Title: PA5152 – Probable ATP-binding component of ABC transporter in Pseudomonas aeruginosa

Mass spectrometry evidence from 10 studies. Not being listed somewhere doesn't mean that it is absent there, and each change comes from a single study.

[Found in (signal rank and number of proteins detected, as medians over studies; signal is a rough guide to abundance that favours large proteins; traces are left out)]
cultured cells (Pseudomonas aeruginosa with Pseudomonas phage phiKZ) [#990 of 3300 (1 study)]
cultured cells (Pseudomonas aeruginosa with Pseudomonas phage WCHPA-P1) [#1300 of 3400 (1 study)]
cultured cells [#1300 of 3300 (7 studies, 470 to 1800)]

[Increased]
oxaborole-resistant mutant 11 vs wild type [Pseudomonas aeruginosa cultured in LB medium to early stationary phase]: 1.6-fold (n=4)

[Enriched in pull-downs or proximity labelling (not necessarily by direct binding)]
heme probe IW39 vs DMSO, cells grown in LB medium [probe-labelled, biotin-enriched proteins from Pseudomonas aeruginosa PAO1 cells]: 5.1-fold (n=4)
heme probe IW39 vs DMSO, cells grown in minimal medium [probe-labelled, biotin-enriched proteins from Pseudomonas aeruginosa PAO1 cells]: 7-fold (n=4)